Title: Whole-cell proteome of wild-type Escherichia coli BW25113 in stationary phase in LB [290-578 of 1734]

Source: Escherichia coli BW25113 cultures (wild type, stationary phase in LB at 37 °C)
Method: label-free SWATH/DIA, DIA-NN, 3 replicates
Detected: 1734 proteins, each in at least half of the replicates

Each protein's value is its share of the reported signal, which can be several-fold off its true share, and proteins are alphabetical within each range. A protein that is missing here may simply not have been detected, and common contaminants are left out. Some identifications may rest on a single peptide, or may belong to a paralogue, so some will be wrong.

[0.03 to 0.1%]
accA (Acetyl-coenzyme A carboxylase carboxyl transferase subunit alpha)
accC (Biotin carboxylase)
accD (Acetyl-coenzyme A carboxylase carboxyl transferase subunit beta)
acrA (Multidrug efflux pump subunit AcrA)
acuI (Probable acrylyl-CoA reductase AcuI)
add (Adenosine deaminase)
adhP (Alcohol dehydrogenase, propanol-preferring)
ahr (Aldehyde reductase Ahr)
aidB (Putative acyl-CoA dehydrogenase AidB)
alaS (Alanine--tRNA ligase)
argT (Lysine/arginine/ornithine-binding periplasmic protein)
aroG (Phospho-2-dehydro-3-deoxyheptonate aldolase, Phe-sensitive)
artP (Arginine transport ATP-binding protein ArtP)
asnS (Asparagine--tRNA ligase)
aspC (Aspartate aminotransferase)
astC (Succinylornithine transaminase)
bamD (Outer membrane protein assembly factor BamD)
bcp (Peroxiredoxin Bcp)
bipA (Large ribosomal subunit assembly factor BipA)
bolA (DNA-binding transcriptional regulator BolA)
btuE (Thioredoxin/glutathione peroxidase BtuE)
cbpA (Curved DNA-binding protein)
chrR (Quinone reductase)
cmk (Cytidylate kinase)
cnoX (Chaperedoxin)
copA (Copper-exporting P-type ATPase)
cyoA (Cytochrome bo(3) ubiquinol oxidase subunit 2)
cyoB (Cytochrome bo(3) ubiquinol oxidase subunit 1)
cysP (Thiosulfate-binding protein)
dacC (D-alanyl-D-alanine carboxypeptidase DacC)
dapA (4-hydroxy-tetrahydrodipicolinate synthase)
darP (Dual-action ribosomal maturation protein DarP)
dcrB (Inner membrane lipoprotein DcrB)
dcyD (D-cysteine desulfhydrase)
def (Peptide deformylase)
degP (Periplasmic serine endoprotease DegP)
degQ (Periplasmic pH-dependent serine endoprotease DegQ)
deoA (Thymidine phosphorylase)
der (GTPase Der)
dksA (RNA polymerase-binding transcription factor DksA)
dnaJ (Chaperone protein DnaJ)
eco (Ecotin)
eda (KHG/KDPG aldolase)
efp (Elongation factor P)
elbB (Glyoxalase ElbB)
fabF (3-oxoacyl-[acyl-carrier-protein] synthase 2)
fabH (Beta-ketoacyl-[acyl-carrier-protein] synthase III)
ffh (Signal recognition particle protein)
fic (Probable protein adenylyltransferase Fic)
fklB (FKBP-type 22 kDa peptidyl-prolyl cis-trans isomerase)
fldA (Flavodoxin 1)
frdA (Fumarate reductase flavoprotein subunit)
frdB (Fumarate reductase iron-sulfur subunit)
frdC (Fumarate reductase subunit C)
frmA (S-(hydroxymethyl)glutathione dehydrogenase)
ftnA (Bacterial non-heme ferritin)
ftsH (ATP-dependent zinc metalloprotease FtsH)
ftsZ (Cell division protein FtsZ)
fumA (Fumarate hydratase class I, aerobic)
fur (Ferric uptake regulation protein)
galF (UTP--glucose-1-phosphate uridylyltransferase)
gatD (Galactitol 1-phosphate 5-dehydrogenase)
gcvP (Glycine dehydrogenase (decarboxylating))
gcvT (Aminomethyltransferase)
glcB (Malate synthase G)
glcG (Protein GlcG)
glgA (Glycogen synthase)
glmM (Phosphoglucosamine mutase)
glmS (Glutamine--fructose-6-phosphate aminotransferase [isomerizing])
glnA (Glutamine synthetase)
glnB (Nitrogen regulatory protein P-II 1)
glnS (Glutamine--tRNA ligase)
gloA (Lactoylglutathione lyase)
glpK (Glycerol kinase)
glpQ (Glycerophosphodiester phosphodiesterase, periplasmic)
gltX (Glutamate--tRNA ligase)
glyQ (Glycine--tRNA ligase alpha subunit)
gnsA/gnsB (Protein GnsA)
gnsB (Protein GnsB)
gntR/idnR (HTH-type transcriptional regulator GntR)
gpmI (2,3-bisphosphoglycerate-independent phosphoglycerate mutase)
gpr (L-glyceraldehyde 3-phosphate reductase)
greA (Transcription elongation factor GreA)
gstA (Glutathione S-transferase GstA)
guaA (GMP synthase [glutamine-hydrolyzing])
gyrA (DNA gyrase subunit A)
gyrB (DNA gyrase subunit B)
hemL (Glutamate-1-semialdehyde 2,1-aminomutase)
hflC (Modulator of FtsH protease HflC)
hflK (Modulator of FtsH protease HflK)
hldE (Bifunctional protein HldE)
hslO (33 kDa chaperonin)
hslV (ATP-dependent protease subunit HslV)
ileS (Isoleucine--tRNA ligase)
iscS (Cysteine desulfurase IscS)
iscU (Iron-sulfur cluster assembly scaffold protein IscU)
kdsA (2-dehydro-3-deoxyphosphooctonate aldolase)
ldhA (D-lactate dehydrogenase)
lepA (Elongation factor 4)
leuS (Leucine--tRNA ligase)
ligA (DNA ligase)
lptA (Lipopolysaccharide export system protein LptA)
lrp (Leucine-responsive regulatory protein)
lsrB (Autoinducer 2-binding protein LsrB)
lsrF (3-hydroxy-5-phosphonooxypentane-2,4-dione thiolase)
maeB (NADP-dependent malic enzyme)
malP (Maltodextrin phosphorylase)
manX (PTS system mannose-specific EIIAB component)
mdoG (Glucans biosynthesis protein G)
mdtE (Multidrug resistance protein MdtE)
menB (1,4-dihydroxy-2-naphthoyl-CoA synthase)
metG (Methionine--tRNA ligase)
metQ (D-methionine-binding lipoprotein MetQ)
moaB (Molybdenum cofactor biosynthesis protein B)
msrA (Peptide methionine sulfoxide reductase MsrA)
nadE (NH(3)-dependent NAD(+) synthetase)
nagA (N-acetylglucosamine-6-phosphate deacetylase)
nagE (PTS system N-acetylglucosamine-specific EIICBA component)
narG (Respiratory nitrate reductase 1 alpha chain)
narH/narY (Respiratory nitrate reductase 1 beta chain)
narL (Nitrate/nitrite response regulator protein NarL)
ndh (Type II NADH:quinone oxidoreductase)
nrdA (Ribonucleoside-diphosphate reductase 1 subunit alpha)
nuoA (NADH-quinone oxidoreductase subunit A)
nuoB (NADH-quinone oxidoreductase subunit B)
nuoC (NADH-quinone oxidoreductase subunit C/D)
nuoF (NADH-quinone oxidoreductase subunit F)
nuoG (NADH-quinone oxidoreductase subunit G)
nusA (Transcription termination/antitermination protein NusA)
obgE (GTPase ObgE/CgtA)
oppF (Oligopeptide transport ATP-binding protein OppF)
otsA (Trehalose-6-phosphate synthase)
panB (3-methyl-2-oxobutanoate hydroxymethyltransferase)
patD (Gamma-aminobutyraldehyde dehydrogenase)
pdxB (Erythronate-4-phosphate dehydrogenase)
pepA (Cytosol aminopeptidase)
pepB (Peptidase B)
pepQ (Xaa-Pro dipeptidase)
pepT (Peptidase T)
pfkA (ATP-dependent 6-phosphofructokinase isozyme 1)
pgm (Phosphoglucomutase)
pheA (Bifunctional chorismate mutase/prephenate dehydratase)
pheS (Phenylalanine--tRNA ligase alpha subunit)
plsB (Glycerol-3-phosphate acyltransferase)
pntA (NAD(P) transhydrogenase subunit alpha)
ppc (Phosphoenolpyruvate carboxylase)
ppsA (Phosphoenolpyruvate synthase)
prfB (Peptide chain release factor RF2)
proA (Gamma-glutamyl phosphate reductase)
proC (Pyrroline-5-carboxylate reductase)
proS (Proline--tRNA ligase)
prpC (2-methylcitrate synthase)
prs (Ribose-phosphate pyrophosphokinase)
ptsG (PTS system glucose-specific EIICB component)
ptsH (Phosphocarrier protein HPr)
pyrB (Aspartate carbamoyltransferase catalytic subunit)
pyrG (CTP synthase)
qorA (Quinone oxidoreductase 1)
rapA (RNA polymerase-associated protein RapA)
rbfA (30S ribosome-binding factor)
recA (Protein RecA)
rfbA (Glucose-1-phosphate thymidylyltransferase 1)
rho (Transcription termination factor Rho)
ribC (Riboflavin synthase)
ribE (6,7-dimethyl-8-ribityllumazine synthase)
rmf (Ribosome modulation factor)
rne (Ribonuclease E)
rnr (Ribonuclease R)
rodZ (Cytoskeleton protein RodZ)
rpmF (Large ribosomal subunit protein bL32)
rpoD (RNA polymerase sigma factor RpoD)
rpoZ (DNA-directed RNA polymerase subunit omega)
rraB (Regulator of ribonuclease activity B)
sdaA (L-serine dehydratase 1)
sdhD (Succinate dehydrogenase hydrophobic membrane anchor subunit)
secY (Protein translocase subunit SecY)
serC (Phosphoserine aminotransferase)
serS (Serine--tRNA ligase)
speA (Biosynthetic arginine decarboxylase)
spy (Periplasmic chaperone Spy)
sra (Stationary-phase-induced ribosome-associated protein)
ssb (Single-stranded DNA-binding protein)
sthA (Soluble pyridine nucleotide transhydrogenase)
sufC (Probable ATP-dependent transporter SufC)
surA (Chaperone SurA)
tdh (L-threonine 3-dehydrogenase)
thiL (Thiamine-monophosphate kinase)
thrS (Threonine--tRNA ligase)
tmaR (Pole-localizer protein TmaR)
tolB (Tol-Pal system protein TolB)
trmB (tRNA (guanine-N(7)-)-methyltransferase)
trxB (Thioredoxin reductase)
ubiK (Ubiquinone biosynthesis accessory factor UbiK)
upp (Uracil phosphoribosyltransferase)
uspD (Universal stress protein D)
uspE (Universal stress protein E)
uspG (Universal stress protein UP12)
uxuA (Mannonate dehydratase)
valS (Valine--tRNA ligase)
yaeP (UPF0253 protein YaeP)
yaiA (Uncharacterized protein YaiA)
yajG (Uncharacterized lipoprotein YajG)
ybaA (Uncharacterized protein YbaA)
ybeZ (PhoH-like protein)
ybgI (GTP cyclohydrolase 1 type 2 homolog)
ybgS (Uncharacterized protein YbgS)
ybhB (UPF0098 protein YbhB)
ybiB (Uncharacterized protein YbiB)
ybjQ (UPF0145 protein YbjQ)
ycaR (UPF0434 protein YcaR)
yceF (7-methyl-GTP pyrophosphatase)
yceH (UPF0502 protein YceH)
ycfP (UPF0227 protein YcfP)
ychF (Ribosome-binding ATPase YchF)
yciF (Protein YciF)
yciN (Protein YciN)
yciO (Uncharacterized protein YciO)
ydcL (Uncharacterized lipoprotein YdcL)
ydcS (Bifunctional polyhydroxybutyrate synthase / ABC transporter periplasmic binding protein)
ydgA (Protein YdgA)
ydgH (Protein YdgH)
ydhF (Oxidoreductase YdhF)
ydhR (Putative monooxygenase YdhR)
yeaD (Putative glucose-6-phosphate 1-epimerase)
yebC (Probable transcriptional regulatory protein YebC)
yebF (Protein YebF)
yedP (Mannosyl-3-phosphoglycerate phosphatase)
yeeZ (Protein YeeZ)
yehZ (Glycine betaine-binding protein YehZ)
yfiF (Uncharacterized tRNA/rRNA methyltransferase YfiF)
ygfZ (tRNA-modifying protein YgfZ)
yggE (Uncharacterized protein YggE)
yggL (Uncharacterized protein YggL)
yggX (Probable Fe(2+)-trafficking protein)
yhbO (Protein/nucleic acid deglycase 2)
yibN (Uncharacterized protein YibN)
yicC (Endoribonuclease YicC)
yihD (Protein YihD)
yjdM (Protein YjdM)
ynfD (Uncharacterized protein YnfD)
yohF (Uncharacterized oxidoreductase YohF)
ypdA/clpB/cusC (Sensor histidine kinase YpdA)
yqjG (Glutathionyl-hydroquinone reductase YqjG)
zapB (Cell division protein ZapB)
zapG (Z-ring associated protein G)
zwf (Glucose-6-phosphate 1-dehydrogenase)

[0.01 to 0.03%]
ahpF (Alkyl hydroperoxide reductase subunit F)
appA (Phytase AppA)
argG (Argininosuccinate synthase)
asd (Aspartate-semialdehyde dehydrogenase)
bamC (Outer membrane protein assembly factor BamC)
can (Carbonic anhydrase 2)
fadE (Acyl-coenzyme A dehydrogenase)
fbp (Fructose-1,6-bisphosphatase class 1)
galE (UDP-glucose 4-epimerase)
gldA (Glycerol dehydrogenase)
hemB (Delta-aminolevulinic acid dehydratase)
hemX (Protein HemX)
hpt (Hypoxanthine phosphoribosyltransferase)
lolB (Outer-membrane lipoprotein LolB)
malM (Maltose operon periplasmic protein)
mscS (Small-conductance mechanosensitive channel)
mtnN (5'-methylthioadenosine/S-adenosylhomocysteine nucleosidase)
nuoI (NADH-quinone oxidoreductase subunit I)
ompT (Protease 7)
oppD (Oligopeptide transport ATP-binding protein OppD)
orn (Oligoribonuclease)
pepP (Xaa-Pro aminopeptidase)
phoP (Transcriptional regulatory protein PhoP)
pmbA (Metalloprotease PmbA)
ppiA (Peptidyl-prolyl cis-trans isomerase A)
proX (Glycine betaine/proline betaine-binding periplasmic protein)
rfbB (dTDP-glucose 4,6-dehydratase 1)
rluD (Ribosomal large subunit pseudouridine synthase D)
sdhC (Succinate dehydrogenase cytochrome b556 subunit)
srmB (ATP-dependent RNA helicase SrmB)
stpA (DNA-binding protein StpA)
topA (DNA topoisomerase 1)
treA (Periplasmic trehalase)
ucpA (Oxidoreductase UcpA)
ydiZ (Uncharacterized protein YdiZ)
yfcE (Phosphodiesterase YfcE)
ygdR (Uncharacterized lipoprotein YgdR)
yhbS (Uncharacterized N-acetyltransferase YhbS)
yhhA (Uncharacterized protein YhhA)
yihI (Der GTPase-activating protein YihI)
yjdN (Protein YjdN)
yniA (Probable ketoamine kinase YniA)
yqhD (NADPH-dependent aldehyde reductase YqhD)